# Bbln (Bublin coiled-coil protein), Mus musculus

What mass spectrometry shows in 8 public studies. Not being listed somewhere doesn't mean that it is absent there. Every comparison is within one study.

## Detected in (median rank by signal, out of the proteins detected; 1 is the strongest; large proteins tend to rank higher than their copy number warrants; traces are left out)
cerebral cortex — rank 3400 of 7000 (2 studies, 2600 to 4300)
hippocampus — rank 3500 of 6600 (2 studies, 2500 to 4400)
mast cells — rank 4000 of 6600 (1 study)
embryonic stem cells — rank 4400 of 6900 (2 studies, 3700 to 5100)

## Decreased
splenic follicular B cells from mice, sorted and activated in culture with anti-IgM and IL-4 for 24 h; Myc knockout vs control: 6.2-fold (n=3)